**Caenorhabditis elegans CELE_F37H8.3, HAD family phosphatase**

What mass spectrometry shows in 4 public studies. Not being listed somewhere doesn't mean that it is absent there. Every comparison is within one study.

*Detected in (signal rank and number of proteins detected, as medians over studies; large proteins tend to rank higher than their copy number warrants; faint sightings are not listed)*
- dauer larva | rank 1900 of 3100 (1 study)
- whole body | rank 2900 of 5100 (3 studies, 2500 to 3400)

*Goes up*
- whole adult Caenorhabditis elegans worms fed E. coli HT115; tif-1A RNAi vs control RNAi at adult day 12: 2x (n=5)

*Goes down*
- whole adult C. elegans worms; day 5 vs day 1 of adulthood, wild type: 2.2x (n=4)